**Streptomyces coelicolor SCO5142 (Secreted protein)**

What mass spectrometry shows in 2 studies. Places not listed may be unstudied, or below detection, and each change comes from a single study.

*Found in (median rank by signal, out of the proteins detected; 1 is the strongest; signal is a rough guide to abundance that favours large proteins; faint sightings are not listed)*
  cultured cells  rank 1000 of 2100 (2 studies, 930 to 1200)

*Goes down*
  strain 2H1I vs wild type [Streptomyces coelicolor colonies grown on SFM agar]: 2-fold (n=3)
  strain 9H1A vs wild type [Streptomyces coelicolor colonies grown on SFM agar]: 2.6-fold (n=3)